# Escherichia coli Large ribosomal subunit protein bL20 (rplT)

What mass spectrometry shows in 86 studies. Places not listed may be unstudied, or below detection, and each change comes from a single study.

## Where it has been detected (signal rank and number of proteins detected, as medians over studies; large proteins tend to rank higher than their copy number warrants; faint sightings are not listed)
cultured cells (Escherichia coli with Escherichia virus T7)  no. 44 of 2700 (1 study)
cultured cells  no. 130 of 1600 (68 studies, middle half 56 to 220)
cultured cells (Escherichia coli with Escherichia phage hildybeyeler)  no. 190 of 2400 (1 study)
cultured cells (Escherichia coli with Piromyces finnis)  no. 180 of 1600 (1 study)
cultured cells (Escherichia coli with Eggerthella lenta)  no. 170 of 1300 (1 study)
biofilm  no. 370 of 2100 (2 studies, 220 to 520)
bdelloplasts (Escherichia coli with Bdellovibrio bacteriovorus)  no. 230 of 670 (1 study)
adhered cells  no. 540 of 1000 (1 study)
SNU-C5 cells (Homo sapiens with Escherichia coli)  no. 4600 of 9100 (1 study)

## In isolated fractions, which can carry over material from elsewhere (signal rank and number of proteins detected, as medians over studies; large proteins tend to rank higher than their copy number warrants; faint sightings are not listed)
cultured cells, soluble fraction  no. 17 of 2100 (1 study)
cultured cells, Tris/SDS-soluble fraction  no. 18 of 650 (1 study)
cultured cells, 50S ribosomal particles  no. 22 of 860 (1 study)
cultured cells, 40S particles  no. 24 of 1000 (1 study)
cultured cells, OOPS interphase  no. 35 of 1100 (1 study)
cultured cells, insoluble fraction  no. 51 of 1900 (3 studies, 25 to 190)
cultured cells, 50S ribosomal subunits  no. 31 of 560 (1 study)
cultured cells, ribosomes  no. 28 of 460 (2 studies, 27 to 30)
cultured cells, membrane vesicles, gradient fraction 11  no. 71 of 1900 (1 study)
cultured cells, soluble high molecular weight fraction  no. 71 of 1800 (1 study)
cultured cells, extracellular vesicles  no. 52 of 660 (2 studies, 50 to 53)
cultured cells, membrane vesicles, gradient fraction 2  no. 56 of 760 (1 study)
cultured cells, membrane vesicles, gradient fraction 10  no. 72 of 1100 (1 study)
cultured cells, Tris-soluble fraction  no. 67 of 830 (1 study)
cultured cells, membrane vesicles  no. 100 of 1500 (1 study)
cultured cells, membrane vesicles, gradient fraction 8  no. 130 of 2000 (1 study)
cultured cells, membrane vesicles, gradient fraction 7  no. 150 of 2000 (1 study)
cultured cells, membrane vesicles, gradient fraction 6  no. 150 of 2000 (1 study)
cultured cells, membranes  no. 160 of 1600 (2 studies, 150 to 170)
cultured cells, membrane vesicles, gradient fraction 5  no. 180 of 2000 (1 study)
cultured cells, 30S ribosomal particles  no. 130 of 1000 (1 study)
cultured cells, protein aggregates  no. 210 of 2400 (1 study)
cultured cells, membrane vesicles, gradient fraction 4  no. 220 of 2000 (1 study)
cultured cells, membrane vesicles, gradient fraction 3  no. 210 of 1600 (1 study)

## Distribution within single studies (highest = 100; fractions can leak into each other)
fractions of cultured cells: membrane vesicles, gradient fraction 2 100, membrane vesicles, gradient fraction 11 85, membrane vesicles, gradient fraction 10 78, membrane vesicles 72, down to membrane vesicles, gradient fraction 3 47
fractions of cultured cells: Tris/SDS-soluble fraction 100, Tris-soluble fraction 36

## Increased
periplasmic hGH production (DsbA signal peptide) vs empty vector, in Escherichia coli W3110 Δrha cells carrying a rhamnose-inducible expression vector, grown in LB: 1.6-fold (n=3)
periplasmic hGH production (Hbp signal peptide) vs empty vector, in Escherichia coli W3110 Δrha cells carrying a rhamnose-inducible expression vector, grown in LB: 2.2-fold (n=3)
periplasmic hGH production (OmpA signal peptide) vs empty vector, in Escherichia coli W3110 Δrha cells carrying a rhamnose-inducible expression vector, grown in LB: 4.5-fold (n=3)
periplasmic hGH production (PhoA signal peptide) vs empty vector, in Escherichia coli W3110 Δrha cells carrying a rhamnose-inducible expression vector, grown in LB: 4.2-fold (n=3)
45 min outgrowth vs stationary phase (0 min), in Escherichia coli K-12 cells growing in LB: 2.3-fold (n=2)
90 min outgrowth vs stationary phase (0 min), in Escherichia coli K-12 cells growing in LB: 4.2-fold (n=2)
glucose plus casamino acids vs glucose only, strain LY177, in Escherichia coli cells grown in M9 minimal medium: 2-fold (n=3)
EPEC-0 infection (2 h) vs uninfected, in human SNU-C5 colorectal cancer cells: 12-fold (n=2)
EPEC-1 infection (2 h) vs uninfected, in human SNU-C5 colorectal cancer cells: 64-fold (n=2)
EPEC-2 infection (2 h) vs uninfected, in human SNU-C5 colorectal cancer cells: 55-fold (n=2)
EPEC-1 TirAA infection (2 h) vs uninfected, in human SNU-C5 colorectal cancer cells: 75-fold (n=2)

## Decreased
20S particles vs 30S particles, both in rneΔMTS strain, in 20S particles from sucrose gradients of Escherichia coli K-12 cells vs 30S ribosomal particles from sucrose gradients of Escherichia coli K-12 cells: 10-fold (n=3)
early stationary phase vs exponential phase, in Escherichia coli K-12 DH5α cells grown in M9LB medium: 1.4-fold (n=3)
lon E240K suppressor vs rnpA49 parent, both at 30 C, in Escherichia coli K-12 MG1655 cultures: 1.3-fold (n=2)
K4M* strain vs K4e parental strain, in engineered formatotrophic Escherichia coli K4 strains: 1.6-fold (n=3)
evolved K4Me1 vs K4e parental strain, in engineered formatotrophic Escherichia coli K4 strains: 1.6-fold (n=3)
evolved K4Me2 vs K4e parental strain, in engineered formatotrophic Escherichia coli K4 strains: 1.8-fold (n=3)
strain LY177 vs strain BW25113, both in glucose, in Escherichia coli cells grown in M9 minimal medium: 3.6-fold (n=3)
stationary phase (22 h) vs exponential phase (3 h), in Escherichia coli BLR(DE3) cells grown in Luria Bertani broth: 2.5-fold (n=5)

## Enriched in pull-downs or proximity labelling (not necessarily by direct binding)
Resc4 pull-down vs column without bait, in soluble lysate of Escherichia coli on Ni-NTA columns: 15-fold (n=2)
DXPS-ABP 1 adduct pull-down vs biotin control, in pull-downs from Escherichia coli MG1655 lysate with immobilized DXPS-ABP 1 adducts: 2.8-fold (n=3, technical repeats)

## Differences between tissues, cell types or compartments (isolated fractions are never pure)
Tris/Triton X-100-soluble fraction vs Tris-soluble fraction, in Escherichia coli K-12 MG1655 cells grown in LB to early stationary phase: quantified only in Tris-soluble (n=3)
Tris/SDS-soluble fraction vs Tris-soluble fraction, in Escherichia coli K-12 MG1655 cells grown in LB to early stationary phase: 3-fold higher (n=3)